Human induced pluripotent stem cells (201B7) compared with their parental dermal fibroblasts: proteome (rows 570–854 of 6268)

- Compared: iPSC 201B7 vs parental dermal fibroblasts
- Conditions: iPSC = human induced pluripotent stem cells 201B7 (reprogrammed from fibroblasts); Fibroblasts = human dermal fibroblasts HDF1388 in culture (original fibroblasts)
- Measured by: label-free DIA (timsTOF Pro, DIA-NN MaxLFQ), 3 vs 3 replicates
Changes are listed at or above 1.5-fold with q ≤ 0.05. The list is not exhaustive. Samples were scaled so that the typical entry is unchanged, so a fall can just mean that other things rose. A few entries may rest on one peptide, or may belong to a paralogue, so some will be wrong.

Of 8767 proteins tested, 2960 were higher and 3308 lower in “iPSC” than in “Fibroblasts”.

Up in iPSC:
- SEC23B – Protein transport protein Sec23B — 7.7x
- TMA16 – Translation machinery-associated protein 16 — 7.7x
- PPAT – Amidophosphoribosyltransferase — 7.7x
- ZNF217 – Zinc finger protein 217 — 7.6x
- NUP210L – Nuclear pore membrane glycoprotein 210-like — 7.5x
- DDX18 – ATP-dependent RNA helicase DDX18 — 7.5x
- ZNF358 – Zinc finger protein 358 — 7.4x
- MSRB2 – Methionine-R-sulfoxide reductase B2, mitochondrial — 7.4x
- GNG4 – Guanine nucleotide-binding protein G(I)/G(S)/G(O) subunit gamma-4 — 7.3x
- POLD3 – DNA polymerase delta subunit 3 — 7.3x
- PUS7 – Pseudouridylate synthase 7 homolog — 7.2x
- NES – Nestin — 7.2x
- KPNA2 – Importin subunit alpha-1 — 7.2x
- NECTIN1 – Nectin-1 — 7.1x
- MCM2 – DNA replication licensing factor MCM2 — 7.1x
- NLRP2 – NACHT, LRR and PYD domains-containing protein 2 — 7.1x
- PAAT – ATPase PAAT — 7.1x
- TFB1M – Dimethyladenosine transferase 1, mitochondrial — 7x
- CTDSPL2 – CTD small phosphatase-like protein 2 — 7x
- DCTPP1 – dCTP pyrophosphatase 1 — 7x
- NCOA6 – Nuclear receptor coactivator 6 — 7x
- RACGAP1 – Rac GTPase-activating protein 1 — 6.9x
- MCM7 – DNA replication licensing factor MCM7 — 6.9x
- SECISBP2 – Selenocysteine insertion sequence-binding protein 2 — 6.9x
- NSUN2 – RNA cytosine C(5)-methyltransferase NSUN2 — 6.9x
- ORC5 – Origin recognition complex subunit 5 — 6.9x
- MTA3 – Metastasis-associated protein MTA3 — 6.9x
- DPYSL4 – Dihydropyrimidinase-related protein 4 — 6.9x
- GTF3C2 – General transcription factor 3C polypeptide 2 — 6.8x
- ZNF511 – Zinc finger protein 511 — 6.8x
- MMP15 – Matrix metalloproteinase-15 — 6.8x
- CDK1 – Cyclin-dependent kinase 1 — 6.7x
- ZFAND5 – AN1-type zinc finger protein 5 — 6.7x
- TLR5 – Toll-like receptor 5 — 6.7x
- RRM2 – Ribonucleoside-diphosphate reductase subunit M2 — 6.7x
- GMIP – GEM-interacting protein — 6.7x
- SMARCAD1 – SWI/SNF-related matrix-associated actin-dependent regulator of chromatin subfamily A containing DEAD/H box 1 — 6.7x
- SLC6A6 – Sodium- and chloride-dependent taurine transporter — 6.6x
- CCNL2 – Cyclin-L2 — 6.6x
- KIF4A – Chromosome-associated kinesin KIF4A — 6.6x
- FADS2 – Acyl-CoA 6-desaturase — 6.6x
- JUP – Junction plakoglobin — 6.5x
- SYNGR2 – Synaptogyrin-2 — 6.5x
- OARD1 – ADP-ribose glycohydrolase OARD1 — 6.4x
- IVNS1ABP – Influenza virus NS1A-binding protein — 6.4x
- LIG3 – DNA ligase 3 — 6.4x
- SFRP1 – Secreted frizzled-related protein 1 — 6.4x
- TIPIN – TIMELESS-interacting protein — 6.4x
- KDM2A – Lysine-specific demethylase 2A — 6.4x
- CMSS1 – Protein CMSS1 — 6.3x
- POLD1 – DNA polymerase delta catalytic subunit — 6.3x
- PRDM10 – PR domain zinc finger protein 10 — 6.3x
- FHIT – Bis(5'-adenosyl)-triphosphatase — 6.3x
- DHRS11 – Dehydrogenase/reductase SDR family member 11 — 6.3x
- MBD3 – Methyl-CpG-binding domain protein 3 — 6.3x
- CKAP2 – Cytoskeleton-associated protein 2 — 6.3x
- XPO5 – Exportin-5 — 6.3x
- POLR3D – DNA-directed RNA polymerase III subunit RPC4 — 6.3x
- ITM2C – Integral membrane protein 2C — 6.2x
- ORC3 – Origin recognition complex subunit 3 — 6.2x
- POLR3B – DNA-directed RNA polymerase III subunit RPC2 — 6.2x
- TTK – Dual specificity protein kinase TTK — 6.2x
- DDX21 – Nucleolar RNA helicase 2 — 6.2x
- TDRKH – Tudor and KH domain-containing protein — 6.1x
- PRKAR2B – cAMP-dependent protein kinase type II-beta regulatory subunit — 6.1x
- SMARCA5 – SWI/SNF-related matrix-associated actin-dependent regulator of chromatin subfamily A member 5 — 6x
- MCM3 – DNA replication licensing factor MCM3 — 6x
- HMGB2 – High mobility group protein B2 — 6x
- TGS1 – Trimethylguanosine synthase — 6x
- NME4 – Nucleoside diphosphate kinase, mitochondrial — 6x
- VRK3 – Serine/threonine-protein kinase VRK3 — 6x

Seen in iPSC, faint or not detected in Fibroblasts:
- OIP5 – Protein Mis18-beta — 3/3 replicates
- KLHL4 – Kelch-like protein 4 — 3/3 replicates
- RBM47 – RNA-binding protein 47 — 3/3 replicates
- RNF138 – E3 ubiquitin-protein ligase RNF138 — 3/3 replicates
- PCDH1 – Protocadherin-1 — 3/3 replicates
- SLC29A2 – Equilibrative nucleoside transporter 2 — 3/3 replicates
- GNAO1 – Guanine nucleotide-binding protein G(o) subunit alpha — 3/3 replicates
- POLE – DNA polymerase epsilon catalytic subunit A — 3/3 replicates
- MIS18A – Protein Mis18-alpha — 3/3 replicates
- IMPA2 – Inositol monophosphatase 2 — 3/3 replicates
- LCA5 – Lebercilin — 3/3 replicates
- ARG2 – Arginase-2, mitochondrial — 3/3 replicates
- CEP85 – Centrosomal protein of 85 kDa — 3/3 replicates
- CA14 – Carbonic anhydrase 14 — 3/3 replicates
- MYH14 – Myosin-14 — 3/3 replicates
- NOPCHAP1 – NOP protein chaperone 1 — 3/3 replicates
- CORO2A – Coronin-2A — 3/3 replicates
- PLS1 – Plastin-1 — 3/3 replicates
- ARHGAP8 – Rho GTPase-activating protein 8 — 3/3 replicates
- CAMKV – CaM kinase-like vesicle-associated protein — 3/3 replicates
- ZNF483 – Zinc finger protein 483 — 3/3 replicates
- NOLC1 – Nucleolar and coiled-body phosphoprotein 1 — 3/3 replicates
- FRAS1 – Extracellular matrix organizing protein FRAS1 — 3/3 replicates
- GPC3 – Glypican-3 — 3/3 replicates
- ARID3A – AT-rich interactive domain-containing protein 3A — 3/3 replicates
- MUC1 – Mucin-1 — 3/3 replicates
- PTPRZ1 – Receptor-type tyrosine-protein phosphatase zeta — 3/3 replicates
- PALD1 – Paladin — 3/3 replicates
- ZNF30 – Zinc finger protein 30 — 3/3 replicates
- ACBD7 – Acyl-CoA-binding domain-containing protein 7 — 3/3 replicates
- MAD2L2 – Mitotic spindle assembly checkpoint protein MAD2B — 3/3 replicates
- ADNP2 – Activity-dependent neuroprotector homeobox protein 2 — 3/3 replicates
- SLC12A7 – Solute carrier family 12 member 7 — 3/3 replicates
- H1-6 – Histone H1t — 3/3 replicates
- ORC6 – Origin recognition complex subunit 6 — 3/3 replicates
- MTARC1 – Mitochondrial amidoxime-reducing component 1 — 3/3 replicates
- CRIPTO – Protein Cripto — 3/3 replicates
- SKP2 – S-phase kinase-associated protein 2 — 3/3 replicates
- VAMP8 – Vesicle-associated membrane protein 8 — 3/3 replicates
- HMGB1P1 – High mobility group protein B1-like 1 — 3/3 replicates
- BUB1 – Mitotic checkpoint serine/threonine-protein kinase BUB1 — 3/3 replicates
- MTFP1 – Mitochondrial fission process protein 1 — 3/3 replicates
- HMMR – Hyaluronan mediated motility receptor — 3/3 replicates
- JADE1 – Protein Jade-1 — 3/3 replicates
- TLK1 – Serine/threonine-protein kinase tousled-like 1 — 3/3 replicates
- ZNF93 – Zinc finger protein 93 — 3/3 replicates
- ZFYVE21 – Zinc finger FYVE domain-containing protein 21 — 3/3 replicates
- RAD51AP1 – RAD51-associated protein 1 — 3/3 replicates
- SYN1 – Synapsin-1 — 3/3 replicates
- SINHCAF – SIN3-HDAC complex-associated factor — 3/3 replicates
- SRSF12 – Serine/arginine-rich splicing factor 12 — 3/3 replicates
- ANOS1 – Anosmin-1 — 3/3 replicates
- CCNB2 – G2/mitotic-specific cyclin-B2 — 3/3 replicates
- GAP43 – Neuromodulin — 3/3 replicates
- PRR36 – Proline-rich protein 36 — 3/3 replicates
- MOB3B – MOB kinase activator 3B — 3/3 replicates
- ZSCAN10 – Zinc finger and SCAN domain-containing protein 10 — 3/3 replicates
- TCF7L1 – Transcription factor 7-like 1 — 3/3 replicates
- RAD18 – E3 ubiquitin-protein ligase RAD18 — 3/3 replicates
- ASPM – Abnormal spindle-like microcephaly-associated protein — 3/3 replicates
- RAB25 – Ras-related protein Rab-25 — 3/3 replicates
- GAL – Galanin peptides — 3/3 replicates
- PHF8 – Histone lysine demethylase PHF8 — 3/3 replicates
- HS3ST4 – Heparan sulfate glucosamine 3-O-sulfotransferase 4 — 3/3 replicates
- CTSH – Pro-cathepsin H — 3/3 replicates
- FSD1 – Fibronectin type III and SPRY domain-containing protein 1 — 3/3 replicates
- FAM181B – Protein FAM181B — 3/3 replicates
- ZNF48 – Zinc finger protein 48 — 3/3 replicates
- SEMA4C – Semaphorin-4C — 3/3 replicates
- LARGE2 – Xylosyl- and glucuronyltransferase LARGE2 — 3/3 replicates
- OTX2 – Homeobox protein OTX2 — 3/3 replicates
- NTHL1 – Endonuclease III-like protein 1 — 3/3 replicates

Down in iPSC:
- CLMP – CXADR-like membrane protein — 15x
- KCNMA1 – Calcium-activated potassium channel subunit alpha-1 — 15x
- TCIRG1 – V-type proton ATPase 116 kDa subunit a 3 — 15x
- AIMP1 – Aminoacyl tRNA synthase complex-interacting multifunctional protein 1 — 15x
- PURA – Transcriptional activator protein Pur-alpha — 14x
- EPDR1 – Mammalian ependymin-related protein 1 — 14x
- PDLIM7 – PDZ and LIM domain protein 7 — 14x
- ESYT2 – Extended synaptotagmin-2 — 14x
- CARS1 – Cysteine--tRNA ligase, cytoplasmic — 14x
- LPIN1 – Phosphatidate phosphatase LPIN1 — 14x
- LNPK – Endoplasmic reticulum junction formation protein lunapark — 14x
- FKBP7 – Peptidyl-prolyl cis-trans isomerase FKBP7 — 14x
- NEB – Nebulin — 14x
- TSPO – Translocator protein — 14x
- SGSH – N-sulphoglucosamine sulphohydrolase — 14x
- PDLIM2 – PDZ and LIM domain protein 2 — 14x
- MSTN – Growth/differentiation factor 8 — 14x
- ABHD14B – Putative protein-lysine deacylase ABHD14B — 14x
- KLHL9 – Kelch-like protein 9 — 14x
- HSPA12A – Heat shock 70 kDa protein 12A — 14x
- PARP4 – Protein mono-ADP-ribosyltransferase PARP4 — 13x
- TAPBP – Tapasin — 13x
- LGALS1 – Galectin-1 — 13x
- PLP2 – Proteolipid protein 2 — 13x
- RNH1 – Ribonuclease inhibitor — 13x
- ANKRD13A – Ankyrin repeat domain-containing protein 13A — 13x
- CTSL – Procathepsin L — 13x
- CDON – Cell adhesion molecule-related/down-regulated by oncogenes — 13x
- EPN1 – Epsin-1 — 13x
- DPP4 – Dipeptidyl peptidase 4 — 13x
- PRUNE2 – Protein prune homolog 2 — 13x
- RRAGC – Ras-related GTP-binding protein C — 13x
- PEA15 – Astrocytic phosphoprotein PEA-15 — 13x
- FBXW5 – F-box/WD repeat-containing protein 5 — 13x
- LAMTOR5 – Ragulator complex protein LAMTOR5 — 13x
- PPL – Periplakin — 13x
- CD59 – CD59 glycoprotein — 13x
- IFI35 – Interferon-induced 35 kDa protein — 13x
- FARP2 – FERM, ARHGEF and pleckstrin domain-containing protein 2 — 13x
- PHLDA3 – Pleckstrin homology-like domain family A member 3 — 13x
- ARHGAP18 – Rho GTPase-activating protein 18 — 12x
- ARHGAP22 – Rho GTPase-activating protein 22 — 12x
- INA – Alpha-internexin — 12x
- GNPDA2 – Glucosamine-6-phosphate deaminase 2 — 12x
- PSD3 – PH and SEC7 domain-containing protein 3 — 12x
- PXK – PX domain-containing protein kinase-like protein — 12x
- SERPINB6 – Serpin B6 — 12x
- DDR2 – Discoidin domain-containing receptor 2 — 12x
- FHL2 – Four and a half LIM domains protein 2 — 12x
- TBC1D8 – TBC1 domain family member 8 — 12x
- TMEM263 – Transmembrane protein 263 — 12x
- DGKK – Diacylglycerol kinase kappa — 12x
- SLC12A4 – Solute carrier family 12 member 4 — 12x
- ABCA1 – Phospholipid-transporting ATPase ABCA1 — 12x
- CDC42EP1 – Cdc42 effector protein 1 — 12x
- MCMBP – Mini-chromosome maintenance complex-binding protein — 12x
- TMEM179B – Transmembrane protein 179B — 12x
- B3GNT9 – UDP-GlcNAc:betaGal beta-1,3-N-acetylglucosaminyltransferase 9 — 12x
- COMMD3 – COMM domain-containing protein 3 — 12x
- CD47 – Leukocyte surface antigen CD47 — 12x
- FAM110B – Protein FAM110B — 12x
- TUBB6 – Tubulin beta-6 chain — 12x
- SPATA13 – Spermatogenesis-associated protein 13 — 12x
- MYO18B – Unconventional myosin-XVIIIb — 12x
- SOAT1 – Sterol O-acyltransferase 1 — 12x
- IKBIP – Inhibitor of nuclear factor kappa-B kinase-interacting protein — 11x
- IGFBP4 – Insulin-like growth factor-binding protein 4 — 11x
- SNX29 – Sorting nexin-29 — 11x
- RRAS – Ras-related protein R-Ras — 11x
- ELOVL1 – Very long chain fatty acid elongase 1 — 11x
- AK5 – Adenylate kinase isoenzyme 5 — 11x

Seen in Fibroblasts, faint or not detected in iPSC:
- ENTPD1 – Ectonucleoside triphosphate diphosphohydrolase 1 — 3/3 replicates
- CALHM5 – Calcium homeostasis modulator protein 5 — 3/3 replicates
- ARHGEF17 – Rho guanine nucleotide exchange factor 17 — 3/3 replicates
- PXDC1 – PX domain-containing protein 1 — 3/3 replicates
- RGMB – Repulsive guidance molecule B — 3/3 replicates
- ABR – Active breakpoint cluster region-related protein — 3/3 replicates
- HSD3B7 – 3 beta-hydroxysteroid dehydrogenase type 7 — 3/3 replicates
- STARD13 – StAR-related lipid transfer protein 13 — 3/3 replicates
- CCDC92 – Coiled-coil domain-containing protein 92 — 3/3 replicates
- CC2D2A – Coiled-coil and C2 domain-containing protein 2A — 3/3 replicates
- ARHGEF40 – Rho guanine nucleotide exchange factor 40 — 3/3 replicates
- GSN – Gelsolin — 3/3 replicates
- EHBP1L1 – EH domain-binding protein 1-like protein 1 — 3/3 replicates
- LRRC32 – Transforming growth factor beta activator LRRC32 — 3/3 replicates
- CASP1 – Caspase-1 — 3/3 replicates
- SCN2A – Sodium channel protein type 2 subunit alpha — 3/3 replicates
- CLEC3B – Tetranectin — 3/3 replicates
- PLA2G4A – Cytosolic phospholipase A2 — 3/3 replicates
- MAN2B2 – Epididymis-specific alpha-mannosidase — 3/3 replicates
- FOSL2 – Fos-related antigen 2 — 3/3 replicates
- PSMB10 – Proteasome subunit beta type-10 — 3/3 replicates
- FAS – Tumor necrosis factor receptor superfamily member 6 — 3/3 replicates
- CCBE1 – Collagen and calcium-binding EGF domain-containing protein 1 — 3/3 replicates
- LOXL4 – Lysyl oxidase homolog 4 — 3/3 replicates
- FMN2 – Formin-2 — 3/3 replicates
- SCD5 – Stearoyl-CoA desaturase 5 — 3/3 replicates
- MOGAT1 – 2-acylglycerol O-acyltransferase 1 — 3/3 replicates
- C1R – Complement C1r subcomponent — 3/3 replicates
- ZNF568 – Zinc finger protein 568 — 3/3 replicates
- SIRT7 – NAD-dependent protein deacetylase sirtuin-7 — 3/3 replicates
- INPP4B – Inositol polyphosphate 4-phosphatase type II — 3/3 replicates
- CHRM5 – Muscarinic acetylcholine receptor M5 — 3/3 replicates
- AKR1C4 – Aldo-keto reductase family 1 member C4 — 3/3 replicates
- TH – Tyrosine 3-monooxygenase — 3/3 replicates
- LGALS8 – Galectin-8 — 3/3 replicates
- CDC42EP5 – Cdc42 effector protein 5 — 3/3 replicates
- WLS – Protein wntless homolog — 3/3 replicates
- NAPEPLD – N-acyl-phosphatidylethanolamine-hydrolyzing phospholipase D — 3/3 replicates
- PARP10 – Protein mono-ADP-ribosyltransferase PARP10 — 3/3 replicates
- ZNF474 – Zinc finger protein 474 — 3/3 replicates
- PCDH9 – Protocadherin-9 — 3/3 replicates
- IGFBP7 – Insulin-like growth factor-binding protein 7 — 3/3 replicates
- HGSNAT – Heparan-alpha-glucosaminide N-acetyltransferase — 3/3 replicates
- TNFAIP2 – Tumor necrosis factor alpha-induced protein 2 — 3/3 replicates
- MAGEE1 – Melanoma-associated antigen E1 — 3/3 replicates
- AHSA2P – Putative activator of 90 kDa heat shock protein ATPase homolog 2 — 3/3 replicates
- WNT5B – Protein Wnt-5b — 3/3 replicates
- BMPER – BMP-binding endothelial regulator protein — 3/3 replicates
- VAMP5 – Vesicle-associated membrane protein 5 — 3/3 replicates
- KDELR3 – ER lumen protein-retaining receptor 3 — 3/3 replicates
- ALDH3A1 – Aldehyde dehydrogenase, dimeric NADP-preferring — 3/3 replicates
- CRELD2 – Protein disulfide isomerase CRELD2 — 3/3 replicates
- PRXL2C – Peroxiredoxin-like 2C — 3/3 replicates
- BICD2 – Protein bicaudal D homolog 2 — 3/3 replicates
- ITGBL1 – Integrin beta-like protein 1 — 3/3 replicates
- TRADD – Tumor necrosis factor receptor type 1-associated DEATH domain protein — 3/3 replicates
- DPT – Dermatopontin — 3/3 replicates
- SMOC1 – SPARC-related modular calcium-binding protein 1 — 3/3 replicates
- SEMA3C – Semaphorin-3C — 3/3 replicates
- APBB1IP – Amyloid beta A4 precursor protein-binding family B member 1-interacting protein — 3/3 replicates
- RCAN2 – Calcipressin-2 — 3/3 replicates
- TRPV2 – Transient receptor potential cation channel subfamily V member 2 — 3/3 replicates
- DOCK10 – Dedicator of cytokinesis protein 10 — 3/3 replicates
- S100A3 – Protein S100-A3 — 3/3 replicates
- DDX43 – Probable ATP-dependent RNA helicase DDX43 — 3/3 replicates
- HEPACAM2 – HEPACAM family member 2 — 3/3 replicates
- IRAK4 – Interleukin-1 receptor-associated kinase 4 — 3/3 replicates
- TRIM38 – E3 ubiquitin-protein ligase TRIM38 — 3/3 replicates
- CCDC85A – Coiled-coil domain-containing protein 85A — 3/3 replicates
- FBXL8 – F-box/LRR-repeat protein 8 — 3/3 replicates
- DCAF6 – DDB1- and CUL4-associated factor 6 — 3/3 replicates